# mrpl-21 Mitochondrial Ribosomal Protein, Large, Caenorhabditis elegans [Q6A575]

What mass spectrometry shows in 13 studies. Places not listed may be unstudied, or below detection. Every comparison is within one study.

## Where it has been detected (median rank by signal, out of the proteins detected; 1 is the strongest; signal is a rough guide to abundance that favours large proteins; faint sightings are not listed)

young adult	#2100 of 4900 (1 study)
whole organism	#2200 of 4500 (4 studies, 1800 to 2300)
gonad	#1800 of 2700 (1 study)
whole body	#2700 of 5100 (3 studies, 1600 to 2800)
whole animal	#2800 of 5500 (2 studies, 2800 to 2900)
larva	#2300 of 3300 (1 study)

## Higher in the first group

adult day 10 vs adult day 5 — single whole adult Caenorhabditis elegans worms — 1.5x (n=10)

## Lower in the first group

adult day 5 vs adult day 1 — single whole adult Caenorhabditis elegans worms — 2.3x (n=11)
adult day 12 vs adult day 2, both control RNAi — whole adult Caenorhabditis elegans worms fed E. coli HT115 — 1.8x (n=5)
200 µg/mL silica nanoparticles vs water mock control — whole 4-day-old adult Caenorhabditis elegans EG1285 unc-47p::GFP GABAergic reporter worms — 1.5x (n=6)